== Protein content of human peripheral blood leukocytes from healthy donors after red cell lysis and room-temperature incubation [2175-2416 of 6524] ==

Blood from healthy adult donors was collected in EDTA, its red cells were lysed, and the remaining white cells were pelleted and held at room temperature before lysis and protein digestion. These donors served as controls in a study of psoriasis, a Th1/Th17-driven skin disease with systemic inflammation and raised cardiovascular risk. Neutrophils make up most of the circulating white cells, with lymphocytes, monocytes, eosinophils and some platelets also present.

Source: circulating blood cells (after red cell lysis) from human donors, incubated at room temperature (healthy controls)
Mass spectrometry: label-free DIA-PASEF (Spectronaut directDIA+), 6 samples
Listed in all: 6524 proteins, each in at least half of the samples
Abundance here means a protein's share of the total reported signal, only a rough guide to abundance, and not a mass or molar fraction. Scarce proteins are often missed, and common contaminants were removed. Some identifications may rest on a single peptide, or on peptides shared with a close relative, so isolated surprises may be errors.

APP | 32 ppm
CLINT1 | 32 ppm
LIPA | 32 ppm
DYNLT3 | 32 ppm
PRPF3 | 32 ppm
CLU | 32 ppm
GNG7 | 32 ppm
PLAA | 32 ppm
ENO2 | 32 ppm
UVRAG | 32 ppm
MCMBP | 32 ppm
CD82 | 32 ppm
VTI1B | 32 ppm
THBS2 | 32 ppm
LANCL1 | 32 ppm
OGA | 32 ppm
AGO2 | 32 ppm
UMPS | 32 ppm
OGFR | 32 ppm
DUT | 32 ppm
WDR5 | 32 ppm
TSTD1 | 32 ppm
CXCL2 | 32 ppm
PSPC1 | 32 ppm
EIF3G | 32 ppm
CELF2 | 32 ppm
RELA | 31 ppm
ATP1B3 | 31 ppm
FBXO7 | 31 ppm
DLAT | 31 ppm
PARP4 | 31 ppm
FH | 31 ppm
CSNK1G2 | 31 ppm
PLGRKT | 31 ppm
PPP1R21 | 31 ppm
BORCS8 | 31 ppm
ARHGAP17 | 31 ppm
LZIC | 31 ppm
CCS | 31 ppm
RBM22 | 31 ppm
NPTN | 31 ppm
JPT1 | 31 ppm
TMEM160 | 31 ppm
GALE | 31 ppm
CHMP3 | 31 ppm
RAB6B | 31 ppm
RNASEH2C | 31 ppm
SLPI | 31 ppm
LIMD2 | 31 ppm
PXN | 31 ppm
SEC16A | 31 ppm
TOMM40 | 31 ppm
ATP6V1H | 31 ppm
AFG3L2 | 31 ppm
SHOC2 | 31 ppm
PCBD2 | 31 ppm
LST1 | 31 ppm
DNASE2 | 31 ppm
PRKAA1 | 31 ppm
APPL2 | 30 ppm
REPS1 | 30 ppm
HDAC1 | 30 ppm
GGT1 | 30 ppm
MTCH2 | 30 ppm
HMOX2 | 30 ppm
PDXP | 30 ppm
SUPT5H | 30 ppm
NCOA5 | 30 ppm
CISD2 | 30 ppm
TGFB1I1 | 30 ppm
NME1 | 30 ppm
CBX1 | 30 ppm
DSP | 30 ppm
DENND1C | 30 ppm
SLC17A5 | 30 ppm
STEAP4 | 30 ppm
RBM4B | 30 ppm
BZW2 | 30 ppm
NRAS | 30 ppm
RPRD1B | 30 ppm
ARSA | 30 ppm
PSME3 | 30 ppm
SRPK1 | 30 ppm
CD5 | 30 ppm
ZZEF1 | 30 ppm
GLUL | 30 ppm
UBE2O | 30 ppm
SON | 30 ppm
ADPGK | 30 ppm
GDAP2 | 30 ppm
TM9SF4 | 30 ppm
TFEB | 30 ppm
WDR82 | 30 ppm
PUDP | 30 ppm
CAPRIN1 | 30 ppm
AMDHD2 | 29 ppm
ZNF652 | 29 ppm
TMEM205 | 29 ppm
DUSP3 | 29 ppm
PRG2 | 29 ppm
DDX39A | 29 ppm
UBE3C | 29 ppm
STAM | 29 ppm
SPAG9 | 29 ppm
HYDIN | 29 ppm
FXR1 | 29 ppm
AAK1 | 29 ppm
WDR77 | 29 ppm
PSIP1 | 29 ppm
ABCE1 | 29 ppm
RALGAPB | 29 ppm
MYL10 | 29 ppm
TBK1 | 29 ppm
CHMP1A | 29 ppm
VPS36 | 29 ppm
HTATIP2 | 29 ppm
DDX42 | 29 ppm
TOLLIP | 29 ppm
TNFAIP2 | 29 ppm
SLC30A1 | 29 ppm
BLOC1S1 | 29 ppm
DBR1 | 29 ppm
QNG1 | 29 ppm
LRPPRC | 29 ppm
PCYOX1L | 29 ppm
CLEC1B | 29 ppm
ATAD3A | 29 ppm
IGKV3-20 | 29 ppm
TMX3 | 29 ppm
RBM17 | 29 ppm
GIGYF2 | 29 ppm
LARP7 | 29 ppm
RPL36 | 29 ppm
CEBPB | 29 ppm
THUMPD1 | 29 ppm
IDH3B | 29 ppm
ATXN3 | 29 ppm
C7orf25 | 29 ppm
PRMT5 | 28 ppm
ESAM | 28 ppm
PTPN18 | 28 ppm
VSIR | 28 ppm
LRRC40 | 28 ppm
ANKFY1 | 28 ppm
Transmembrane 9 superfamily member (E9PSI1) | 28 ppm
RPL21 | 28 ppm
CYTH4 | 28 ppm
COLGALT1 | 28 ppm
SLC8B1 | 28 ppm
PNISR | 28 ppm
DOCK9 | 28 ppm
EFL1 | 28 ppm
ENTPD1 | 28 ppm
CCAR1 | 28 ppm
TTC38 | 28 ppm
GLG1 | 28 ppm
TTPAL | 28 ppm
DHRS1 | 28 ppm
SLC44A1 | 28 ppm
MAP2K2 | 28 ppm
RIGI | 28 ppm
SLMAP | 28 ppm
TMEM63A | 28 ppm
ACSS2 | 28 ppm
LPXN | 28 ppm
IGHG3 | 28 ppm
SRRM2 | 28 ppm
ARPC1A | 28 ppm
RMC1 | 28 ppm
PPIG | 28 ppm
SPI1 | 28 ppm
NRDC | 28 ppm
ECPAS | 28 ppm
ARGLU1 | 28 ppm
PGM2L1 | 28 ppm
MAVS | 28 ppm
MOB2 | 28 ppm
VPS28 | 28 ppm
SYNGR1 | 28 ppm
BTF3L4 | 28 ppm
RAB6C | 28 ppm
XPOT | 28 ppm
EXOC8 | 28 ppm
KIF1B | 28 ppm
COPS5 | 28 ppm
UBA2 | 28 ppm
COX7A2L | 28 ppm
STAMBP | 28 ppm
IGKV3-15 | 28 ppm
RPL19 | 28 ppm
PHKG2 | 28 ppm
EXOC2 | 27 ppm
ABCC4 | 27 ppm
STOML2 | 27 ppm
NDUFS5 | 27 ppm
CTDP1 | 27 ppm
MAPKAPK2 | 27 ppm
NDUFB9 | 27 ppm
VPS13C | 27 ppm
CUTC | 27 ppm
TRAF3IP3 | 27 ppm
RRBP1 | 27 ppm
SLC27A2 | 27 ppm
PMPCB | 27 ppm
GSPT1 | 27 ppm
TERF2IP | 27 ppm
SYNRG | 27 ppm
PFKFB4 | 27 ppm
ARMC8 | 27 ppm
COPS7A | 27 ppm
SCFD1 | 27 ppm
RTCA | 27 ppm
SRP68 | 27 ppm
NUP50 | 27 ppm
SMU1 | 27 ppm
ACAD9 | 27 ppm
EXOC5 | 27 ppm
STX12 | 27 ppm
ANTXR2 | 27 ppm
SNRPC | 27 ppm
IFT27 | 27 ppm
NDUFA12 | 27 ppm
PRPF6 | 27 ppm
TIMM8A | 27 ppm
MDC1 | 27 ppm
GORASP2 | 27 ppm
NHSL2 | 27 ppm
TBCC | 27 ppm
DYNLT1 | 27 ppm
SPRYD3 | 27 ppm
MARK3 | 27 ppm
MAGOH | 27 ppm
CNNM1 | 27 ppm
GTPBP2 | 27 ppm
GRAP2 | 27 ppm
SELENOH | 27 ppm
WASHC4 | 27 ppm
CD3D | 27 ppm
DDI2 | 27 ppm
DIP2B | 27 ppm
TNFAIP8L2 | 27 ppm
PPM1G | 27 ppm